# Vps26b VPS26 retromer complex component B, Rattus norvegicus [B1WBS4]

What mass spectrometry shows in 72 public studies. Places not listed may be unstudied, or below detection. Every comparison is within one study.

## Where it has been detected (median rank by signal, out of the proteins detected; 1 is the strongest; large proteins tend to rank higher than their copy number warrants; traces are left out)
bone marrow mesenchymal stromal cells — #200 of 7300 (1 study)
cerebellum molecular layer — #610 of 5100 (1 study)
cerebellar white matter — #790 of 4900 (1 study)
neocortex — #750 of 3300 (1 study)
medial prefrontal cortex — #890 of 4500 (1 study)
oligodendrocyte precursor cells — #800 of 3400 (1 study)
frontal cortex — #1000 of 5800 (2 studies, 830 to 1200)
cortical neurons — #820 of 3300 (2 studies, 580 to 1100)
INS-1E cells — #1100 of 6300 (2 studies, 920 to 1300)
lung — #1300 of 7600 (2 studies, 1000 to 1500)
medial amygdala — #980 of 4500 (1 study)
visual cortex — #650 of 1900 (1 study)
nucleus accumbens — #1200 of 5900 (2 studies, 720 to 1600)
cultured neuronal cells — #1200 of 6300 (1 study)
hippocampus — #1000 of 4200 (10 studies, middle half 950 to 1300)
left atrium — #1200 of 5600 (1 study)
right atrium — #1300 of 5700 (1 study)
kidney — #1500 of 7300 (3 studies, 1200 to 1700)
primitive heart tube — #1500 of 7100 (1 study)
glomerulus — #1400 of 6200 (1 study)
PC12 cells — #1100 of 3700 (2 studies, 750 to 1500)
cerebral cortex — #1200 of 3900 (1 study)
heart primordium — #1600 of 7200 (1 study)
right ventricle — #1400 of 5300 (1 study)
spinal cord — #1600 of 6700 (2 studies, 1200 to 2000)
kidney tubules — #1500 of 5900 (1 study)
trigeminal ganglion — #1400 of 4800 (1 study)
neurointermediate lobe of pituitary — #1800 of 7400 (2 studies, 1100 to 2400)
brain — #1200 of 3300 (5 studies, 850 to 1600)
astrocytes — #1300 of 3700 (1 study)
biotube graft — #830 of 1600 (1 study)
cerebrospinal fluid — #690 of 990 (1 study)
Sertoli cells — #1500 of 4400 (1 study)
thymus — #1400 of 3800 (1 study)
prostate — #1400 of 3900 (1 study)
NR8383 cells — #1900 of 6000 (1 study)
left ventricle — #1900 of 5400 (1 study)
cochlea — #1200 of 2000 (1 study)
cardiomyocytes — #1800 of 4000 (3 studies, 1700 to 1900)
heart — #2000 of 4600 (5 studies, 1700 to 2600)
cardiomyocyte-neuron co-culture — #1500 of 2500 (1 study)
submandibular gland — #2100 of 4700 (1 study)
cardiac fibroblasts — #1600 of 2800 (1 study)
RCS cells — #1800 of 3400 (1 study)
liver — #2200 of 4100 (5 studies, 1500 to 2500)
heart left ventricle — #2000 of 3300 (4 studies, 1500 to 2300)
skeletal muscle — #2200 of 3400 (1 study)
testis — #2800 of 5600 (1 study)
spermatocytes — #2600 of 4300 (1 study)
spermatids — #2700 of 4200 (1 study)
INS-1 cells — #3000 of 5000 (1 study)

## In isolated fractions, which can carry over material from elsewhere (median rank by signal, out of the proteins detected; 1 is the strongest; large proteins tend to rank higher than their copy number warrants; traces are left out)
INS-1E cells, membranes — #500 of 9300 (1 study)
cultured neuronal cells, culture medium — #420 of 2900 (1 study)
INS-1E cells, cytoplasm — #1300 of 6800 (1 study)
frontal cortex, synaptosomes — #1300 of 6700 (1 study)
INS-1E cells, nucleus — #1600 of 9300 (1 study)
hippocampus, synaptoneurosomes — #1000 of 3800 (1 study)

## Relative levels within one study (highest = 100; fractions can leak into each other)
kidney 100, lung 90, skeletal muscle 42, testis 37
fractions of INS-1E cells: membranes 100, whole 49, cytoplasm 35, nucleus 32

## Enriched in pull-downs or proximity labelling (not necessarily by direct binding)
AKAP2 immunoprecipitation vs control IgG [anti-AKAP2 immunoprecipitations from primary rat cardiac fibroblasts]: quantified only in AKAP2 IP (n=3)

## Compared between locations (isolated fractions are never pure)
cytoplasm vs total lysate [Rattus norvegicus INS-1E cells]: 1.7× lower (n=3)
membrane fraction vs total lysate [Rattus norvegicus INS-1E cells]: 1.7× higher (n=3)
nucleus vs total lysate [Rattus norvegicus INS-1E cells]: 1.6× lower (n=3)
left atrium vs left ventricle [heart tissue of rats]: 1.6× higher (n=3)
leg muscle vs kidney [Rattus norvegicus]: 2.1× lower (n=4)
testis vs kidney [Rattus norvegicus]: 2.6× lower (n=4)

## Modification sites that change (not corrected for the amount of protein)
S304 phosphorylation (B1WBS4): DNP vs untreated [differentiated rat L6 myotubes]: 4.6× higher (n=4)
S304 phosphorylation (B1WBS4): aripiprazole vs untreated [differentiated rat L6 myotubes]: 4.6× higher (n=4)
S304 phosphorylation (B1WBS4): hyperosmotic stress vs untreated [differentiated rat L6 myotubes]: 2.9× higher (n=3)